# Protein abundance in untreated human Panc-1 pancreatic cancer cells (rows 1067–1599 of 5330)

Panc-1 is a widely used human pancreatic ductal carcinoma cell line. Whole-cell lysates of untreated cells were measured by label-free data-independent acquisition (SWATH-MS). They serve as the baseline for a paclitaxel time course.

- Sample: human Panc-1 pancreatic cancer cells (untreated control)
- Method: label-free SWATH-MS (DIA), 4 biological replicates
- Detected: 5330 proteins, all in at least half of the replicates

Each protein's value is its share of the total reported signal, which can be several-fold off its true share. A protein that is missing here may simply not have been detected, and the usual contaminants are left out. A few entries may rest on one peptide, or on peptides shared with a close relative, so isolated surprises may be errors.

rank	gene	amount (ppm)
1067	IARS2	130
1068	SEC24C	130
1069	GET3	130
1070	TRMT10C	130
1071	YBX1	130
1072	DNAJA2	130
1073	CPNE3	130
1074	SMS	130
1075	SCN7A	130
1076	PSMD6	130
1077	MCM4	130
1078	CRYZ	130
1079	CHUK	130
1080	DERL1	130
1081	RHOC	130
1082	FHL2	130
1083	SNRNP200	130
1084	CYRIB	130
1085	IGF2BP2	130
1086	TNNC1	130
1087	ARL8A	130
1088	FBXO2	130
1089	UQCR10	130
1090	CD47	130
1091	UFD1	130
1092	ARF6	130
1093	SEPTIN10	130
1094	PCNT	130
1095	UBE2V2	130
1096	MRPS16	130
1097	MRPS28	130
1098	EML4	130
1099	DKC1	130
1100	PLP2	130
1101	EPB41L2	130
1102	BASP1	130
1103	S100A4	130
1104	NT5C2	130
1105	CLIC4	130
1106	PNPT1	130
1107	RAB18	130
1108	FABP5	130
1109	AP2A1	130
1110	BZW2	130
1111	GNL3	130
1112	RCN1	130
1113	CAPRIN1	130
1114	ZBED5	130
1115	SERPINB8	130
1116	NPC2	130
1117	RAB11B	130
1118	BSPRY	130
1119	KIFBP	130
1120	SSR4	130
1121	PDLIM7	120
1122	SBDS	120
1123	RRAS	120
1124	ERO1A	120
1125	PSPH	120
1126	PCYT1A	120
1127	TPP1	120
1128	DDX23	120
1129	USO1	120
1130	NIT2	120
1131	PPP1R14A	120
1132	RTCB	120
1133	HEATR1	120
1134	TIA1	120
1135	SUB1	120
1136	GFPT1	120
1137	SRP54	120
1138	PRDX2	120
1139	PGRMC1	120
1140	MTREX	120
1141	CD9	120
1142	SLC17A8	120
1143	MT2A	120
1144	CDC5L	120
1145	MYG1	120
1146	EPHB2	120
1147	SEC61B	120
1148	ATP6V1A	120
1149	MRPL15	120
1150	WDR43	120
1151	RRP9	120
1152	GNAI2	120
1153	EIF3J	120
1154	FAM162A	120
1155	UQCRC2	120
1156	PSME2	120
1157	MRE11	120
1158	AP2S1	120
1159	TMED10	120
1160	DDAH2	120
1161	NOMO2	120
1162	DHFR	120
1163	RPL7L1	120
1164	PREP	120
1165	UBAP2L	120
1166	DBNL	120
1167	ACIN1	120
1168	GSTM2	120
1169	IK	120
1170	TMOD3	120
1171	CYB5R2	120
1172	PTPA	120
1173	IPO9	120
1174	NDUFS1	120
1175	B2M	120
1176	CIP2A	120
1177	NUP93	120
1178	FRMD4A	120
1179	FXR1	120
1180	FKBP10	120
1181	CBR3	120
1182	AKR7A2	120
1183	RABIF	120
1184	LIPA	120
1185	SCRN1	120
1186	CTNND1	120
1187	VPS4A	120
1188	CARHSP1	120
1189	SLC16A3	120
1190	RRS1	120
1191	MTPN	120
1192	RAB22A	120
1193	NCAPD2	110
1194	EHD2	110
1195	VKORC1	110
1196	COPS4	110
1197	PBDC1	110
1198	HCFC1	110
1199	TUT4	110
1200	ARHGAP1	110
1201	CTBP1	110
1202	ROMO1	110
1203	DAP3	110
1204	EPS8L3	110
1205	SPTAN1	110
1206	CD151	110
1207	HAGH	110
1208	PTS	110
1209	MBNL1	110
1210	NDUFB4	110
1211	HERC4	110
1212	EHD4	110
1213	TSN	110
1214	SPCS3	110
1215	MACF1	110
1216	NDUFB10	110
1217	SCAMP3	110
1218	BOLA2	110
1219	NPM3	110
1220	RAD50	110
1221	NAA50	110
1222	DES	110
1223	EIF2S2	110
1224	TMEM123	110
1225	ARL2	110
1226	TRAPPC8	110
1227	KIF1A	110
1228	SPAG9	110
1229	REXO2	110
1230	SART3	110
1231	LUC7L2	110
1232	AGPS	110
1233	ARL6IP5	110
1234	SACM1L	110
1235	NDUFA9	110
1236	TYMS	110
1237	WDR36	110
1238	DENR	110
1239	DYNC1LI1	110
1240	CBX3	110
1241	AP1B1	110
1242	SDHA	110
1243	DHCR24	110
1244	PRPF40A	110
1245	UQCRB	110
1246	PPP1CC	110
1247	ACAT2	110
1248	DNAJB11	110
1249	MRPL41	110
1250	ATP6V0D1	110
1251	YARS2	110
1252	PRKAR2A	110
1253	PSMD7	110
1254	GNL1	110
1255	CLUH	110
1256	SPR	110
1257	PYCARD	110
1258	SORD	110
1259	MAP1B	110
1260	HPCAL1	110
1261	ITPA	110
1262	SNRPF	110
1263	TUBG1	110
1264	C1QBP	110
1265	CTBP2	100
1266	NMT1	100
1267	MOB1B	100
1268	UBE2Z	100
1269	HEXA	100
1270	KPNA6	100
1271	AP1M1	100
1272	RAB8A	100
1273	SLC1A5	100
1274	NCKAP1	100
1275	NAXE	100
1276	CKAP5	100
1277	MRTO4	100
1278	PTPN1	100
1279	FUBP3	100
1280	ALPP	100
1281	TPX2	100
1282	BYSL	100
1283	RRBP1	100
1284	MPDU1	100
1285	PPIL1	100
1286	DRG2	100
1287	COL18A1	100
1288	SRP68	100
1289	DNAJA3	100
1290	SYNGR2	100
1291	ZDHHC20	100
1292	NOP16	100
1293	PROCR	100
1294	MAPK1	100
1295	NUMA1	100
1296	DPY19L1	100
1297	TIAL1	100
1298	CLIP2	100
1299	CDCP1	100
1300	LAMTOR1	100
1301	AP2A2	100
1302	RPA3	100
1303	NCLN	100
1304	IFT27	100
1305	RPE	100
1306	DYNC1LI2	100
1307	CBL	100
1308	SMC2	100
1309	PRKAR1A	100
1310	NMES1	100
1311	DDX18	100
1312	PACSIN2	100
1313	BTF3L4	100
1314	SRSF11	100
1315	PAK4	100
1316	ECHDC1	100
1317	GRB2	100
1318	UBA3	100
1319	BCLAF1	100
1320	TMEM43	100
1321	PDCD11	100
1322	CHCHD3	100
1323	TRIP12	99
1324	CBSL	99
1325	SRP72	99
1326	CRK	99
1327	ACAD9	99
1328	UNC45A	99
1329	MTHFD1L	99
1330	RO60	99
1331	RAB21	99
1332	NUP98	98
1333	ABCF3	98
1334	IER3IP1	98
1335	EMG1	98
1336	MAP2K2	98
1337	AP1G1	98
1338	ITGA3	98
1339	POLDIP2	98
1340	COPE	98
1341	CYB5R3	98
1342	GIT1	97
1343	DMD	97
1344	XPNPEP1	97
1345	PBK	97
1346	SPTLC1	97
1347	SMU1	97
1348	PCNP	96
1349	ECI1	96
1350	SUCLG1	96
1351	MPP1	96
1352	GLS	96
1353	SEC61A1	96
1354	NFKB2	96
1355	CKM	95
1356	TGOLN2	95
1357	TMX2	95
1358	MRPS27	95
1359	MYO1A	95
1360	DAZAP1	95
1361	EEF1E1	95
1362	ME2	95
1363	RPRD1B	95
1364	ADD3	95
1365	UQCRQ	95
1366	ACADSB	95
1367	RFC4	94
1368	CLEC16A	94
1369	EIF5B	94
1370	VBP1	94
1371	RFC2	94
1372	ALDH7A1	94
1373	MRPL23	94
1374	CNOT9	94
1375	GRSF1	94
1376	ATAD1	94
1377	AGK	94
1378	UBE2A	94
1379	PPM1G	94
1380	UBR4	94
1381	BAIAP2L1	94
1382	SUCLA2	93
1383	TOMM34	93
1384	AP2M1	93
1385	TIPRL	93
1386	TCOF1	93
1387	LIMA1	93
1388	NUDCD1	93
1389	PTTG1IP	93
1390	DDX42	93
1391	TMED4	92
1392	RER1	92
1393	NCOR2	92
1394	MTCL1	92
1395	RBM8A	92
1396	RHOG	92
1397	BCL2L1	92
1398	EPB41	91
1399	ANKRD50	91
1400	DIAPH1	91
1401	EBNA1BP2	91
1402	CAST	91
1403	DCTN3	91
1404	ATP6AP1	91
1405	CBX1	91
1406	PAFAH1B1	91
1407	STK24	91
1408	HAT1	91
1409	SPATS2L	91
1410	SLC25A10	90
1411	SCCPDH	90
1412	TOMM40	90
1413	CD2AP	90
1414	DDX43	90
1415	CKMT1A	89
1416	NDUFA13	89
1417	MICOS10	89
1418	TIMM8A	89
1419	GPS1	89
1420	PPP6C	89
1421	PDHX	89
1422	CFL2	89
1423	PLBD2	89
1424	ADSL	89
1425	CTSZ	89
1426	ELAC2	89
1427	PDXK	89
1428	RALB	89
1429	PLS1	89
1430	HSPA4L	89
1431	CIAPIN1	88
1432	NAGK	88
1433	SLC25A24	88
1434	GNG12	88
1435	SEC62	88
1436	GPRC5A	88
1437	ATXN2L	88
1438	COLGALT1	88
1439	LEMD2	88
1440	WASF2	88
1441	ATP5MJ	88
1442	GPX4	88
1443	CD63	88
1444	ELOVL5	88
1445	VPS18	88
1446	SNX2	88
1447	CAT	88
1448	PDCD6	87
1449	UBQLN1	87
1450	GNAI3	87
1451	ACSL3	87
1452	TPP2	87
1453	TMEM167A	87
1454	ACTL6A	87
1455	NME3	87
1456	CRTAP	87
1457	EIF3G	87
1458	XPO5	87
1459	C11orf54	86
1460	G3BP2	86
1461	DDX54	86
1462	XPOT	86
1463	FAM136A	86
1464	NAE1	86
1465	EFHD2	86
1466	CPNE8	86
1467	NAT10	86
1468	TNPO3	86
1469	ECSIT	86
1470	COX20	86
1471	PRKACB	85
1472	ASPH	85
1473	FTSJ3	85
1474	CHMP4B	85
1475	MCCC2	85
1476	EMC1	85
1477	HNRNPH2	85
1478	RAP2C	85
1479	LPCAT1	85
1480	TUBB4A	84
1481	ATP1B3	84
1482	ZFPL1	84
1483	MRPL38	84
1484	COPS8	84
1485	RBM3	84
1486	SRSF5	84
1487	CBLB	84
1488	CNPY2	84
1489	ALDH9A1	84
1490	DCPS	84
1491	ACOT1	84
1492	P4HA1	84
1493	CRKL	84
1494	NPLOC4	84
1495	SUGT1	84
1496	RCC2	83
1497	NDUFV1	83
1498	CAV1	83
1499	BCL2L12	83
1500	CLPTM1	83
1501	GALK1	83
1502	CSRP1	83
1503	PKD1	83
1504	PPP1R7	83
1505	MRPL11	82
1506	DFFA	82
1507	UFC1	82
1508	ACOT9	82
1509	VAPB	82
1510	C19orf53	82
1511	ATL3	82
1512	LSM2	82
1513	PFKL	82
1514	PRPF6	82
1515	UQCR11	82
1516	C11orf68	82
1517	MYO6	82
1518	PGM3	82
1519	ILKAP	82
1520	ACTR2	82
1521	NDUFS2	82
1522	RACGAP1	82
1523	DNMT1	82
1524	NDUFA10	82
1525	HINT2	82
1526	NDUFS8	82
1527	NDUFB11	82
1528	COPS6	82
1529	CYFIP1	82
1530	POLR2J	82
1531	CPOX	82
1532	GNA11	81
1533	ALDOC	81
1534	UBLCP1	81
1535	EIF2B3	81
1536	GFUS	81
1537	BLMH	81
1538	PRKAG2	81
1539	SEC23B	81
1540	COASY	81
1541	HMGA2	81
1542	TBCD	80
1543	NOC2L	80
1544	GHITM	80
1545	EGLN1	80
1546	MRPS17	80
1547	PLOD3	80
1548	TP53BP1	80
1549	CCDC6	80
1550	ABHD14B	80
1551	CRABP2	80
1552	FLNC	80
1553	MANF	80
1554	LSM8	80
1555	GALNT7	80
1556	EIF4G3	80
1557	TIMM44	80
1558	ATG3	80
1559	EPDR1	80
1560	BAIAP2	80
1561	GAPVD1	80
1562	NAA10	80
1563	MBOAT7	80
1564	ATP5IF1	80
1565	THRAP3	80
1566	SMC4	79
1567	PYCR2	79
1568	UBAP2	79
1569	RECQL	79
1570	INF2	79
1571	CTSA	79
1572	OPA1	79
1573	CSTF2T	79
1574	INTS7	79
1575	NF2	79
1576	MRPL4	79
1577	RIPK1	79
1578	U2SURP	79
1579	VAV2	79
1580	STT3B	79
1581	BRIX1	79
1582	NIPSNAP2	79
1583	SERPINB9	79
1584	LUC7L3	79
1585	SNRNP40	79
1586	CLNS1A	79
1587	PPP4R1	79
1588	PPAT	79
1589	ARHGAP17	79
1590	PSPC1	78
1591	RLF	78
1592	ABCC1	78
1593	NCSTN	78
1594	MRPL46	78
1595	MYO1B	78
1596	SMC1A	78
1597	CDK2	78
1598	IKBIP	78
1599	UBE2C	78